# ATP synthase subunit gamma (ATP5F1C) in Chlorocebus sabaeus

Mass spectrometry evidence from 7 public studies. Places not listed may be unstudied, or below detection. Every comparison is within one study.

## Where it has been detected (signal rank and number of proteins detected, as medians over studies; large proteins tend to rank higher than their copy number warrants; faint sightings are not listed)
- COS-7 cells	no. 170 of 7900 (1 study)
- Vero E6 cells (Chlorocebus sabaeus with Severe acute respiratory syndrome coronavirus 2)	no. 430 of 2900 (6 studies, 310 to 960)
- Vero E6 cells	no. 1400 of 5100 (2 studies, 890 to 1900)